# Saccharomyces cerevisiae SEY1 (Protein SEY1)

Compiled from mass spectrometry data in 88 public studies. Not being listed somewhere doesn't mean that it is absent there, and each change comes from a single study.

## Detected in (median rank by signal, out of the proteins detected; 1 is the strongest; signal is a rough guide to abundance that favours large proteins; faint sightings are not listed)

* cultured cells: rank 890 of 3200 (68 studies, middle half 700 to 1200)
* meiotic cells: rank 940 of 2600 (1 study)
* colonies: rank 1700 of 2500 (1 study)

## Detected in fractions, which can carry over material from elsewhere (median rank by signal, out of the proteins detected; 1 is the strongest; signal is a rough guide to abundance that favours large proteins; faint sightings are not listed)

* cultured cells, ER membranes, Rtn1 immunoisolation: rank 6 of 1600 (1 study)
* cultured cells, ER membranes, Elo3 immunoisolation: rank 10 of 2100 (1 study)
* cultured cells, carbonate-washed membranes: rank 70 of 2900 (1 study)
* cultured cells, vacuolar membrane: rank 86 of 2600 (1 study)
* cultured cells, vacuoles: rank 160 of 1200 (3 studies, 140 to 200)
* cultured cells, crude membranes: rank 280 of 3500 (1 study)
* cultured cells, insoluble fraction: rank 400 of 3000 (2 studies, 380 to 420)
* cultured cells, 6,000 g pellet: rank 580 of 4000 (1 study)
* cultured cells, 1,000 g pellet: rank 580 of 3900 (1 study)
* cultured cells, 3,000 g pellet: rank 590 of 3900 (1 study)
* cultured cells, nucleus: rank 560 of 3400 (2 studies, 280 to 840)
* cultured cells, 12,000 g pellet: rank 620 of 3600 (1 study)
* cultured cells, mitochondria: rank 740 of 2900 (4 studies, 170 to 800)
* cultured cells, 24,000 g pellet: rank 1000 of 3400 (1 study)
* cultured cells, chromatin: rank 1200 of 4600 (1 study)

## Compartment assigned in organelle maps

* endoplasmic reticulum: yeast cells

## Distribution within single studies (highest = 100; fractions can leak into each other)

* fractions of cultured cells: ER membranes, Rtn1 immunoisolation 100, carbonate-washed membranes 13, crude membranes 5, whole 2
* fractions of cultured cells: 3,000 g pellet 100, 1,000 g pellet 92, 6,000 g pellet 90, 12,000 g pellet 58, down to 78,000 g pellet 1

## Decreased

* 42 °C for 60 min vs 25 °C, Hsf1-depleted Msn2/4-deleted cells, in Saccharomyces cerevisiae cells: 2.7× (n=3)
* desiccated and rehydrated soluble fraction vs total lysate, in clarified lysate of Saccharomyces cerevisiae BY4742 cells from log-phase culture: 2.5× (n=3)

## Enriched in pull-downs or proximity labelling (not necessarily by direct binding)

* UV-crosslinked photoreactive cholesterol pull-down vs non-crosslinked control, in cytosol fraction of Saccharomyces cerevisiae enriched for sterol-binding proteins, captured with photoreactive clickable cholesterol: 3.3× (n=4)
* His-Hsc82 pull-down vs untagged strain pull-down, in cobalt-affinity pull-downs from UV-irradiated Saccharomyces cerevisiae W303 cells: 3.1× (n=3)
* Atg11-3GFP pull-down vs GFP alone, in anti-GFP pull-downs from phosphate-starved (8 h) Saccharomyces cerevisiae cells: quantified only in Atg11-GFP (n=4)
* ALFA-tagged Lcb1 pull-down vs untagged control pull-down, in anti-ALFA pull-downs from Saccharomyces cerevisiae cells: 5.3× (n=3)
* ALFA-tagged Lcb1 lacking transmembrane helix 1 pull-down vs untagged control pull-down, in anti-ALFA pull-downs from Saccharomyces cerevisiae cells: 4.9× (n=3)
* intermembrane space APEX vs no APEX, wild type, in streptavidin pull-downs of biotinylated proteins from isolated mitochondria of Saccharomyces cerevisiae: quantified only in WT IMS-APEX (n=4)

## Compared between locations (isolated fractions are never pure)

* Elo3-isolated ER membranes vs whole cell lysate, in Saccharomyces cerevisiae cells expressing Elo3 bait grown in SCD complete medium: 25× higher (n=3)
* Rtn1-isolated ER membranes vs whole cell lysate, in Saccharomyces cerevisiae cells expressing Rtn1 bait grown in SCD complete medium: 25× higher (n=3)